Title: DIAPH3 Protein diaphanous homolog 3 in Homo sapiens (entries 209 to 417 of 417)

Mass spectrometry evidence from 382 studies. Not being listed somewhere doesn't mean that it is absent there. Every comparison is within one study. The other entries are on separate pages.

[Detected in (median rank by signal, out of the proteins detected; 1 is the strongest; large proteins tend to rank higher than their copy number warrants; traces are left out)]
  SK-MEL-147 cells  no. 5300 of 8000 (1 study)
  LP-1 cells  no. 5600 of 8100 (1 study)
  lentoid bodies  no. 5800 of 8700 (1 study)
  Mast97 cells  no. 5900 of 8700 (1 study)
  COR-L24 cells  no. 5900 of 8500 (1 study)

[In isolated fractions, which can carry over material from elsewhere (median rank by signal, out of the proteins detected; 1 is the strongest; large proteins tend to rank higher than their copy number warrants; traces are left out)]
  fibroblasts, organelles (Homo sapiens with Murine respirovirus)  no. 360 of 6700 (1 study)
  HEK293 cells, polysome fractions 11-20  no. 250 of 2300 (1 study)
  fibroblasts, organelles  no. 440 of 6700 (1 study)
  MCF-12F cells, mitochondria  no. 330 of 2100 (1 study)
  T47D cells, mitochondria  no. 400 of 2100 (1 study)
  fibroblasts, nucleus (Homo sapiens with Murine respirovirus)  no. 980 of 6600 (1 study)
  fibroblasts, cytosol  no. 950 of 6100 (1 study)
  fibroblasts, nucleus  no. 990 of 6600 (1 study)
  fibroblasts, cytosol (Homo sapiens with Murine respirovirus)  no. 990 of 5900 (1 study)
  HEK293T cells, microsomes  no. 1100 of 6400 (1 study)
  HEK293T cells, REEP5-positive ER membrane vesicles  no. 880 of 3700 (1 study)
  glioblastoma cells, mitochondria-associated membranes  no. 2100 of 7500 (1 study)

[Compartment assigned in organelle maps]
  nucleus  U2OS cells, HEK293 cells, CFBE41o- cells
  cytosol, including cytoskeleton  HCC827 cells, NCI-H322 cells

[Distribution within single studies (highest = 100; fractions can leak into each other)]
  HCC1937 cells 100, HCC1954 cells 83, BT-549 cells 78, SK-BR-3 cells 61, down to MCF7 cells 28
  MDA-MB-231 cells 100, BT-549 cells 87, HCC1937 cells 83, MDA-MB-468 cells 59, down to SUM185PE cells 33
  induced pluripotent stem cells 100, HT-29 cells 87, RKO cells 50
  PL-21 cells 100, U-937 cells 84, ML-2 cells 76, UT-7 cells 49, down to MM1 cells 5
  MOLT-17 cells 100, BE-13 cells 73, HAL-01 cells 70, CCRF-CEM cells 70, down to COG-LL-355h cells 26
  RPE1 cells 100, HEK293T cells 47, U2OS cells 31, HCT116 cells 29
  PH5CH hepatocytes 100, SNU-387 cells 35, PLC/PRF/5 cells 31, SNU-182 cells 31, down to Hep3B cells 6
  BLM cells 100, K562 cells 59, NCI-H2030 cells 54, A431 cells 51, down to MCF7 cells 9
  SW1990 cells 100, Panc 10.05 cells 76, MIA PaCa-2 cells 45, PANC-1 cells 36, down to AsPC-1 cells 3
  PH5CH cells 100, PH5CM-LTb1 cells 82, PH5CH-LTm cells 82, SNU-387 cells 35, down to Hep3B cells 6
  GIN31 cells membranes 100, GIN8 cells membranes 14
  fractions of MDA-MB-231 cells: blebbisomes 100, motile vesicles 79, small extracellular vesicles 62, large extracellular vesicles 36

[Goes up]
  EBV infection (4 days) vs uninfected, in primary B cells isolated from human peripheral blood and cultured: 15-fold (n=3)
  EBV infection (7 days) vs uninfected, in primary B cells isolated from human peripheral blood and cultured: 11-fold (n=3)
  EBV infection (14 days) vs uninfected, in primary B cells isolated from human peripheral blood and cultured: 11-fold (n=3)
  EBV infection (28 days) vs uninfected, in primary B cells isolated from human peripheral blood and cultured: 12-fold (n=3)
  BRG1 knockout after 8 months vs early time point, in human HCT116 colorectal cancer cells: 1.6-fold (n=2)
  heat shock vs control, in crude chromatin fraction of human HEK293 cells: 2.2-fold (n=3)
  COX6B1 knockout vs wild type, in human HEK293 cells: 1.7-fold (n=3)
  ATP5F1B knockout vs wild type, in human HEK293 cells: 2.3-fold (n=3)
  HCMV infection (48 h) vs mock, in wild-type cells, in human HFF-1 foreskin fibroblasts: 1.7-fold (n=4)
  HCMV infection (48 h) vs mock, in ZAP knockout cells, in human HFF-1 foreskin fibroblasts: 1.6-fold (n=4)
  HCMV infection (72 h) vs mock, in ZAP knockout cells, in human HFF-1 foreskin fibroblasts: quantified only in KO HCMV 72h (n=4)
  PSTK knockout vs wild type, in human HT-1080 cells: 2.3-fold (n=5)
  PSTK knockout vs wild type, both treated with BSO, in human HT-1080 cells: 3.2-fold (n=5)
  10 h (G2) vs 0 h after release from palbociclib arrest, in human hTERT-RPE-1 cells synchronised with palbociclib: 1.5-fold (n=2)
  15 h (M/early G1) vs 0 h after release from palbociclib arrest, in human hTERT-RPE-1 cells synchronised with palbociclib: 1.7-fold (n=2)
  iPSC 201B7 vs parental dermal fibroblasts, in human induced pluripotent stem cells 201B7 vs human dermal fibroblasts HDF1388 in culture: 1.9-fold (n=3)
  passage 0 vs day 17 of differentiation, in human induced pluripotent stem cells differentiated into keratinocytes in culture: 2-fold (n=5)
  day 10 of neuronal differentiation vs undifferentiated iPSCs, in human KOLF2.1J iPSCs differentiated into neurons in culture: 2.6-fold (n=5)
  day 14 of neuronal differentiation vs undifferentiated iPSCs, in human KOLF2.1J iPSCs differentiated into neurons in culture: 4.6-fold (n=5)
  day 21 of neuronal differentiation vs undifferentiated iPSCs, in human KOLF2.1J iPSCs differentiated into neurons in culture: 4.4-fold (n=5)
  day 28 of neuronal differentiation vs undifferentiated iPSCs, in human KOLF2.1J iPSCs differentiated into neurons in culture: 3.5-fold (n=5)
  pitavastatin plus GGPP vs pitavastatin alone, in BRAF-inhibitor resistant cells, in human K029A melanoma cells: 1.4-fold (n=3)
  PUM2 siRNA vs non-targeting siRNA, in human KGN granulosa tumor cells: 1.8-fold (n=3)
  large cell carcinoma vs adenocarcinoma, in early-stage non-small cell lung cancer tumours: 1.4-fold (n=22)
  large cell neuroendocrine carcinoma vs adenocarcinoma, in early-stage non-small cell lung cancer tumours: 1.5-fold (n=10)
  cisplatin-resistant vs cisplatin-sensitive, in human MDA-MB-231 triple-negative breast cancer cells: 1.7-fold (n=3)
  Melbourne Medium vs conventional DMEM, both in 2D culture, in human MDA-MB-231 breast cancer cells: 2.4-fold (n=4)
  actinomycin D (18 h) vs untreated, in human MDA-MB-231 breast cancer cells: 2-fold (n=5)
  CX-5461 (18 h) vs untreated, in human MDA-MB-231 breast cancer cells: 2.1-fold (n=5)
  TR-57 (150 nM, 48 h) vs DMSO vehicle, in human MDA-MB-231 triple-negative breast cancer cells: 1.6-fold (n=11)
  CD44 siRNA knockdown vs control, in human MDA-MB-468 breast cancer cells: 1.6-fold (n=3)
  ALKAL2 (24 h) vs untreated, in human NB1 neuroblastoma cells: 1.6-fold (n=2)
  EZH2 inhibitor vs DMSO, in human OCI-Ly8 diffuse large B cell lymphoma cells: 1.5-fold (n=4)
  3 nM carfilzomib (16 h) vs DMSO, in human OPM2 multiple myeloma cells: 1.4-fold (n=3)
  long-term zinc treatment vs untreated, in human PC-3 prostate cancer cells: quantified only in PC-3 zinc (n=3)
  48 h after enzymatic dissociation vs undissociated monolayer, in human induced pluripotent stem cell-derived retinal pigment epithelium monolayers: 2.3-fold (n=3)
  palbociclib alone (enlarged) vs palbociclib plus Torin1 for 6 days, in human RPE1 cells arrested in G1 with palbociclib: 2.2-fold (n=3)
  enlarged cells vs contact-inhibited cells, both in palbociclib for 6 days, in human RPE1 cells arrested in G1 with palbociclib: 1.8-fold (n=3)
  500 nM decitabine vs untreated, in human SKOV3-IP1 ovarian cancer cells: 5-fold (n=3)
  MZ1-resistant vs parental, in human SUM159 breast cancer cells: 3.4-fold (n=4)
  10 µM ALGERNON (72 h) vs untreated, in human U251 glioblastoma cells: 2.5-fold (n=3)
  temozolomide for 3 days vs untreated, in human U251 glioblastoma cells under continuous temozolomide treatment: 1.5-fold (n=5)
  temozolomide for 6 days vs untreated, in human U251 glioblastoma cells under continuous temozolomide treatment: 1.7-fold (n=5)
  temozolomide for 21 days vs untreated, in human U251 glioblastoma cells under continuous temozolomide treatment: 1.6-fold (n=5)

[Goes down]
  6 Gy irradiation (48 h) vs untreated, in PBRM1 knockout cells, in human 1BR3-hTERT immortalized fibroblasts: 2.8-fold (n=2)
  gefitinib (48 h) vs untreated, both with control siRNA, in human A431 epidermoid carcinoma cells: 1.5-fold (n=3)
  bleomycin (60 ug/mL, 72 h) vs DMSO control, in human A549 lung adenocarcinoma cells: quantified only in DMSO control (n=5)
  dexamethasone (1 µM, 48 h) vs untreated, in human A549 lung adenocarcinoma cells: 3-fold (n=4)
  influenza A virus infection (18 h) vs mock, in human A549 cells: 1.5-fold (n=3)
  cisplatin vs dimethylformamide vehicle, in human A549 lung carcinoma cells: 1.6-fold (n=5)
  cortical organoids (IDMA medium) vs undifferentiated iPSCs, in 10-week cortical organoids differentiated from human induced pluripotent stem cells vs human induced pluripotent stem cells (UCLiOO017-A-1 line): quantified only in iPSC (n=3)
  Torin plus ATR inhibitor vs Torin alone, in cultured human cells (FamC set): 1.4-fold (n=4)
  Torin plus ATR inhibitor vs Torin alone, in cultured human cells (FamB set): 1.4-fold (n=4)
  embryoid bodies vs iPSCs, in embryoid bodies differentiated from human hi12 iPSCs vs human hi12 induced pluripotent stem cells: 1.6-fold (n=3)
  5 µM FRB44 vs untreated, in patient-derived GNS166 glioma stem cells cultured as adherent neural stem cell cultures: 2.6-fold (n=4)
  5 µM FRB56 vs untreated, in patient-derived GNS166 glioma stem cells cultured as adherent neural stem cell cultures: 2.4-fold (n=4)
  NUP58 hypomorphic mutant clones vs empty vector control, both early passage, in human HAP1 cells: 1.4-fold (n=3)
  doxycycline induction of GFP-TDP-43 wild type vs uninduced, in human HEK-293 cells with a doxycycline-inducible GFP-TDP-43 wild type transgene: 1.6-fold (n=4)
  chronic heat stress 39 °C for 4 days vs 37 °C, wild type, in human HEK293T cells: 1.5-fold (n=3)
  cysteine-free medium vs complete medium (24 h), in human HEK293T cells: 1.8-fold (n=4)
  diclofenac vs DMSO vehicle, in human HepG2 hepatoma cells: 2.4-fold (n=3)
  HK83 Δhcp vs wild-type HK83, both with A. actinomycetemcomitans JP2, in immortalized human gingival keratinocyte HGEK-16 cells: 1.9-fold (n=6)
  HK83 Δtle5 Δglh vs wild-type HK83, both with A. actinomycetemcomitans JP2, in immortalized human gingival keratinocyte HGEK-16 cells: 4.1-fold (n=6)
  Torin2 (24 h) vs DMSO, in human HMC3 microglial cells: 1.8-fold (n=3)
  CD44 siRNA knockdown vs control, in human Hs578T breast cancer cells: 1.4-fold (n=3)
  RSL3 vs vehicle (DMSO), in human HT-1080 fibrosarcoma cells: 1.4-fold (n=3)
  PHD2 and GSTP1 double knockout vs control, in human HT29 colorectal cancer cells: 1.5-fold (n=3)
  ionizing radiation-induced senescence vs proliferating cells, in human hTERT RPE-1 retinal pigment epithelial cells: 2.9-fold (n=4)
  replicative senescent vs proliferative, in NP-40-insoluble fraction of human IMR90 lung fibroblasts: 2.5-fold (n=4)
  replicative senescent vs proliferative, both ATP-supplemented, in NP-40-insoluble fraction of human IMR90 lung fibroblasts: 2.4-fold (n=4)
  replicative senescent vs proliferative, in total lysate of human IMR90 lung fibroblasts: 2.4-fold (n=4)
  Inflachromene (5 days) vs untreated, in proliferative early-passage human IMR90 lung fibroblasts: quantified only in untreated (n=3)
  serum starvation (0.01% FBS, 1 day) vs complete medium, in proliferative early-passage human IMR90 lung fibroblasts: 6.1-fold (n=3)
  hydrogen peroxide (2 h, lysed 24 h later) vs untreated, in proliferative early-passage human IMR90 lung fibroblasts: 2.3-fold (n=3)
  replicative senescence vs proliferative cells, in human IMR90 lung fibroblasts: 2-fold (n=4)
  Ngn2-induced neurons (18 days) vs hiPSCs, in human hiPSC-derived Ngn2-induced neurons vs human hiPSCs: 2.1-fold (n=2)
  day 2 vs day 0 of neuronal differentiation, in H9 human embryonic stem cells differentiating into induced neurons by NGN2 induction: 1.3-fold (n=2)
  day 4 vs day 0 of neuronal differentiation, in H9 human embryonic stem cells differentiating into induced neurons by NGN2 induction: 2.7-fold (n=2)
  day 6 vs day 0 of neuronal differentiation, in H9 human embryonic stem cells differentiating into induced neurons by NGN2 induction: 2.9-fold (n=2)
  day 8 vs day 0 of neuronal differentiation, in H9 human embryonic stem cells differentiating into induced neurons by NGN2 induction: 6.2-fold (n=2); this study has 2 more such comparisons
  day 14 of neuronal induction vs undifferentiated iPSCs, in human iPSC-derived cells carrying doxycycline-inducible NGN2, cultured feeder-free: quantified only in iPSC (n=3)
  day 60 vs day 5 of maturation, wild type, in human iPSC-derived cardiomyocytes: 14-fold (n=3)
  day 60 vs day 5 of maturation, cTnC D65A mutant, in human iPSC-derived cardiomyocytes: 4.5-fold (n=3)
  day 17 of differentiation vs day 0, in human induced pluripotent stem cells differentiated into keratinocytes in culture: 3-fold (n=5)
  day 7 of neuronal differentiation vs undifferentiated iPSCs, in human KOLF2.1J iPSCs differentiated into neurons in culture: quantified only in day 0 (n=5)
  day 3 vs day 0 of doxycycline-induced NGN3 differentiation, in human NGN3-inducible iPSC-derived neurons (NGN3m line) differentiated in culture: 2.2-fold (n=3)
  day 5 vs day 0 of doxycycline-induced NGN3 differentiation, in human NGN3-inducible iPSC-derived neurons (NGN3m line) differentiated in culture: quantified only in Day 0 (n=3)
  day 5 vs day 3 of doxycycline-induced NGN3 differentiation, in human NGN3-inducible iPSC-derived neurons (NGN3m line) differentiated in culture: quantified only in Day 3 (n=3)
  day 13 of differentiation vs day 0 iPSCs, in human Ff-I01 iPSCs differentiated into hepatocyte-like cells in 2D culture: 2.2-fold (n=3)
  day 21 of differentiation vs day 0 iPSCs, in human Ff-I01 iPSCs differentiated into hepatocyte-like cells in 2D culture: 1.9-fold (n=3)
  pitavastatin (24 h) vs DMSO, in BRAF-inhibitor resistant cells, in human K029A melanoma cells: 1.4-fold (n=3)
  chronic BRAF-inhibitor resistant vs parental, both DMSO-treated, in human K029A melanoma cells: 3-fold (n=3)
  pitavastatin (24 h) vs DMSO, in LacZ-expressing cells, in chronically BRAF-inhibitor adapted human K029A melanoma cells: 1.4-fold (n=3)
  heat shock (2 h recovery) vs mock shock, in NP-40-soluble proteins of human K562 cells: 1.5-fold (n=3)
  ATP6V1E1 knockdown vs non-targeting control, in lysosomes isolated by Lyso-IP from human K562 CRISPRi cells (total lysosomal extract): 1.4-fold (n=3)
  differentiation day 1 (24 h) vs proliferating myoblasts (day -1), in immortalized human KM155C25 skeletal muscle satellite cells: 1.8-fold (n=3)
  differentiation day 2 (48 h) vs proliferating myoblasts (day -1), in immortalized human KM155C25 skeletal muscle satellite cells: 2.5-fold (n=3)
  differentiation day 3 (72 h) vs proliferating myoblasts (day -1), in immortalized human KM155C25 skeletal muscle satellite cells: 2.5-fold (n=3)
  differentiation day 4 (96 h) vs proliferating myoblasts (day -1), in immortalized human KM155C25 skeletal muscle satellite cells: 2.5-fold (n=3)
  compound T (48 h) vs DMSO, in human LNCaP cells: 3.4-fold (n=3)
  tamoxifen-resistant (TAMR) cells with 4-hydroxytamoxifen vs parental cells in normal medium, in human MCF7 breast cancer cells: 1.9-fold (n=3)
  palbociclib (7 days) vs DMSO, in serum-containing medium, in human MDA-MB-231 breast cancer cells: 1.8-fold (n=2)
  palbociclib (7 days) vs DMSO, serum-free medium for the last 24 h, in human MDA-MB-231 breast cancer cells: 1.7-fold (n=3)
  MDA-MB-231 triple-negative breast cancer cells vs non-tumorigenic MCF-10A cells, in human MDA-MB-231 breast cancer cells vs human MCF-10A breast epithelial cells: 1.9-fold (n=9)
  doxycycline-induced CTTN knockdown vs uninduced, in Mel-167 circulating melanoma tumor cell line with doxycycline-inducible CTTN shRNA: 2.3-fold (n=3)
  palbociclib (24 h) vs DMSO, in human MM.1S multiple myeloma cells: 1.5-fold (n=2)
  YKL-06-102 (24 h) vs DMSO, in human MM.1S multiple myeloma cells: 1.4-fold (n=2)
  CP-456773 (125 µg/mL, 24 h) vs untreated, in human MOLM-13 acute myeloid leukemia cells: 1.5-fold (n=3)
  100 nM crenolanib vs DMSO control, in human MOLM-14 acute myeloid leukemia cells: 1.6-fold (n=3)
  crenolanib plus HPI-1 combination vs DMSO control, in human MOLM-14 acute myeloid leukemia cells: 1.6-fold (n=3)
  100 nM crenolanib vs DMSO control, in extracellular vesicles secreted by human MOLM-14 acute myeloid leukemia cells: 2.6-fold (n=3)
  10 nM crenolanib plus 50 nM HPI-1 vs DMSO control, in extracellular vesicles secreted by human MOLM-14 acute myeloid leukemia cells: 2.1-fold (n=3)
  ALKAL2 with lorlatinib vs ALKAL2 alone, 24 h, in human NB1 neuroblastoma cells: 2.3-fold (n=2)
  HPV8 E7 expression vs empty vector, in human N/TERT keratinocytes grown on fibronectin-coated dishes for 96 h: quantified only in Empty vector (n=6)
  doxycycline-induced CDS2 knockout vs DMSO vehicle, in human OMM2.5 uveal melanoma cells expressing Cas9 with a doxycycline-inducible CDS2 sgRNA: 2-fold (n=3)
  RMC-7977 (24 h) vs DMSO, in human PANC-1 pancreatic cancer cells: 2-fold (n=3)
  RMC-7977 (168 h) vs DMSO, in human PANC-1 pancreatic cancer cells: 1.9-fold (n=3)
  day 59 duct-like organoids vs day 13 pancreatic progenitors, in pancreatic cells differentiated in vitro from human embryonic stem cell line HUES8: 1.5-fold (n=3)
  5 uM brequinar (24 h) vs DMSO, in human PaTu-8902 pancreatic cancer cells: 1.4-fold (n=3)
  500 nM brequinar (7 days) vs DMSO, in human PaTu-8902 pancreatic cancer cells: 1.5-fold (n=3)
  5 uM brequinar (7 days) vs DMSO, in human PaTu-8902 pancreatic cancer cells: 1.4-fold (n=3)
  5 uM brequinar (24 h) vs DMSO, in human PaTu-8988T pancreatic cancer cells: 1.5-fold (n=3)
  compound T (48 h) vs DMSO, in human PC3 cells: quantified only in PC3 DMSO (n=3)
  day 18 vs day 0 of neuronal induction, 2D culture, in human ReNcell neural stem cells differentiated into neurons: 1.7-fold (n=2)
  day 18 vs day 0 of neuronal induction, 3D culture, in human ReNcell neural stem cells differentiated into neurons: 1.9-fold (n=2)
  CTCF degradation by IAA (12 h) vs untreated, in human SEM B-cell acute lymphoblastic leukemia cells carrying an auxin-inducible degron on CTCF: 1.6-fold (n=3)
  CTCF degradation by IAA (24 h) vs untreated, in human SEM B-cell acute lymphoblastic leukemia cells carrying an auxin-inducible degron on CTCF: 2.1-fold (n=3)
  CTCF degradation by IAA (48 h) vs untreated, in human SEM B-cell acute lymphoblastic leukemia cells carrying an auxin-inducible degron on CTCF: 2.4-fold (n=3)
  differentiation for 10 days vs undifferentiated, wild type, in human SH-SY5Y neuroblastoma cells: 15-fold (n=3)
  3D culture vs 2D culture, in human SK-HEP-1 hepatocellular carcinoma cells: 2-fold (n=4)
  hypoxia vs normoxia, both at pH 6.4, in human SW1222 colorectal cancer cells: 3.2-fold (n=3)
  acidic pH 6.4 vs pH 7.4, both in hypoxia, in human SW1222 colorectal cancer cells: 3.1-fold (n=3)
  Pladienolide B (1.5 nM, 48 h) vs untreated, in human SW620 colorectal adenocarcinoma cells: 1.5-fold (n=3)
  Nutlin-3a (24 h) vs DMSO, in parental cells, in human U2OS osteosarcoma cells: 1.9-fold (n=10)
  Nutlin-3a (24 h) vs DMSO, in RFX7 knock-out cells, in human U2OS osteosarcoma cells: 2.5-fold (n=10)
  TBXT-inhibiting DARPin D4 vs control DARPin E3_5, both with non-targeting sgRNA, in human UM-Chor1 chordoma cells expressing Cas9: 1.7-fold (n=3)
  aging vs control, in human WI-38 fibroblast cells: 3.2-fold

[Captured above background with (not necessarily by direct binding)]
  HA-miniTurboID-DPP9 S730A pull-down vs cells without bait, both with thapsigargin, in streptavidin pull-downs of biotinylated proteins from human HEK293 DPP9 knockout Flp-In T-REx cells: 5.8-fold (n=2)
  active ARL5A (Q70L) bait vs BioID2 alone, in NeutrAvidin pull-downs of biotinylated proteins from human HEK293T cells expressing mitochondria-targeted BioID2 fusions: 5.4-fold (n=3)
  active ARL5B (Q70L) bait vs BioID2 alone, in NeutrAvidin pull-downs of biotinylated proteins from human HEK293T cells expressing mitochondria-targeted BioID2 fusions: 4.7-fold (n=3)
  TwinStrep-AMPK alpha1 pull-down vs vector control pull-down, in Strep affinity pull-downs from human HEK293T cells: 5.8-fold (n=3)
  BirA*-LSD1 pull-down vs BirA*-NLS, in streptavidin pull-downs from human HEK293T cells transiently expressing BirA* fusion proteins: quantified only in LSD1 bait (n=3)
  HDAC1-BirA* pull-down vs BirA*-NLS, in streptavidin pull-downs from human HEK293T cells transiently expressing BirA* fusion proteins: quantified only in HDAC1 bait (n=3)
  BirA*-PHF21A pull-down vs BirA*-NLS, in streptavidin pull-downs from human HEK293T cells transiently expressing BirA* fusion proteins: quantified only in PHF21A bait (n=3)
  PSMC2-BirA* pull-down vs BirA* alone, in streptavidin pull-downs from human HEK293T (Flp-In T-REx 293) cells with tetracycline-induced expression of the biotin ligase BirA*, grown with biotin: 4.4-fold (n=4)
  TRMT112-BirA* pull-down vs BirA* alone, in BioID streptavidin pull-downs from human HEK293T cells: 2.8-fold (n=5)
  GPER1-APEX2 with estradiol vs APEX2-NES control, in streptavidin pull-downs of biotinylated proteins from human HEK293T cells transiently expressing APEX2 fusion proteins: 2.9-fold (n=3)
  BioID1-LRRK2 pull-down vs BioID1 tag alone, in BioID1 streptavidin pull-downs from human HEK293T cells: 3.8-fold (n=8)
  BioID2-LRRK2 pull-down vs BioID2 tag alone, in BioID2 streptavidin pull-downs from human HEK293T cells: 8.4-fold (n=9)
  NUDT5-3xFlag pull-down vs untagged control pull-down, in anti-FLAG pull-downs from human HEK293T cells: 2.1-fold (n=3, technical repeats)
  GFP-WDFY2 pull-down vs GFP alone, in GFP-Trap pull-downs from human hTERT-RPE1 cells stably expressing GFP-WDFY2 vs GFP-Trap pull-downs from human hTERT-RPE1 cells stably expressing GFP: quantified only in GFP-WDFY2 (n=3)
  AS25 monobody pull-down vs HA4 Y87A control monobody pull-down, in streptavidin pull-downs with biotinylated monobodies from human K562 cell lysate: 4.1-fold (n=3)
  TurboID-TRIM52 pull-down vs TurboID-EGFP pull-down, both untreated, in streptavidin pull-downs of biotinylated proteins from human RKO cells expressing TurboID-TRIM52 vs streptavidin pull-downs of biotinylated proteins from human RKO cells expressing TurboID-EGFP: 5.6-fold (n=3)
  MX2-TurboID fusion vs TurboID released from MX2 (T2A control), no interferon, in streptavidin pull-downs of biotinylated proteins from human U87-MG cells expressing doxycycline-induced MX2 constructs with TurboID: 3.3-fold (n=4)
  MX2-TurboID fusion vs TurboID released from MX2 (T2A control), both infected with HSV-1, in streptavidin pull-downs of biotinylated proteins from human U87-MG cells expressing doxycycline-induced MX2 constructs with TurboID: 3.2-fold (n=4)

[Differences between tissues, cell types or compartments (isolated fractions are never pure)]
  immortalized HCMEC/D3 cells vs primary HBMVEC, in Homo sapiens: 2.8-fold higher (n=3)
  microsomes vs cell lysate, in human HEK293T cells expressing cleavable epitope-tagged SEC61b: 1.5-fold lower (n=3)
  HepG2 cells vs PH5CH hepatocytes, in Homo sapiens: 10-fold lower (n=3)
  HLE cells vs PH5CH hepatocytes, in Homo sapiens: 6.5-fold lower (n=3)
  RKO cells vs iPSCs, in Homo sapiens: 2-fold lower (n=3)

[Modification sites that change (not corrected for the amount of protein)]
  S1091 phosphorylation (Q9NSV4): 10% serum (10 min) vs untreated, in human cardiac myocytes (HCM) in culture: 2.1-fold higher (n=4)
  S1091 phosphorylation (Q9NSV4): okadaic acid vs untreated, in human retinal pigment epithelial cells: 3-fold higher (n=3)
  S1091 phosphorylation (Q9NSV4): LB-100 (4 µM, 12 h) vs untreated, in human SW-480 colorectal adenocarcinoma cells: 3-fold higher (n=4)
  S1091 and/or S1093 phosphorylation (Q9NSV4): CT45 siRNA vs control siRNA, untreated, in human 59M ovarian cancer cells: 2-fold higher (n=4)
  S1091 and/or S1093 phosphorylation (Q9NSV4): Salmonella infection (2 h) vs uninfected, in human HCT116 cells: 2.2-fold lower (n=3)
  S1091 and/or S1093 phosphorylation (Q9NSV4): Salmonella infection for 2 h vs 30 min, in human HCT116 cells: 1.9-fold lower (n=3)
  S1093 phosphorylation (Q9NSV4): 10% serum (10 min) vs untreated, in human cardiac myocytes (HCM) in culture: 2.5-fold lower (n=4)
  S1093 phosphorylation (Q9NSV4): orthochromatic stage vs polychromatophilic stage, in FACS-sorted erythroid cells from in vitro differentiation of human CD34+ hematopoietic stem and progenitor cells: 2.8-fold lower (n=4)
  S1093 phosphorylation (Q9NSV4): MRTX1257 (24 h) vs DMSO, in human NCI-H358 lung cancer cells: 1.9-fold lower (n=4)
  S1093 phosphorylation (Q9NSV4): okadaic acid vs untreated, in human retinal pigment epithelial cells: 1.4-fold higher (n=3)
  S1093 phosphorylation (Q9NSV4): DYRK1B-SFB overexpression (doxycycline, 36 h) vs DYRK1B control line, in human RPE1 epithelial cells: 2-fold lower (n=2)
  S1093 phosphorylation (Q9NSV4): 4 days vs 0 min of differentiation, in human pluripotent stem cells differentiating into cerebral organoids: 1.9-fold lower (n=4)
  S1093 phosphorylation (Q9NSV4): 8 days vs 0 min of differentiation, in human pluripotent stem cells differentiating into cerebral organoids: 2.3-fold lower (n=4)
  S1093 phosphorylation (Q9NSV4): LB-100 (4 µM, 12 h) vs untreated, in human SW-480 colorectal adenocarcinoma cells: 1.8-fold higher (n=4)
  S1096 phosphorylation (Q9NSV4): USP7 inhibitor (2 h) vs untreated, in human retinal pigment epithelial cells: 1.3-fold lower (n=3)
  S26 phosphorylation (Q9NSV4): 10% serum (10 min) vs untreated, in human ML-1 cells: 32-fold lower (n=4)
  S99 phosphorylation (Q9NSV4): 10% serum (10 min) vs untreated, in human DLD-1 cells: 18-fold lower (n=4)
  Y21 phosphorylation (Q9NSV4): 10% serum (10 min) vs untreated, in human cardiac myocytes (HCM) in culture: 6.3-fold higher (n=4)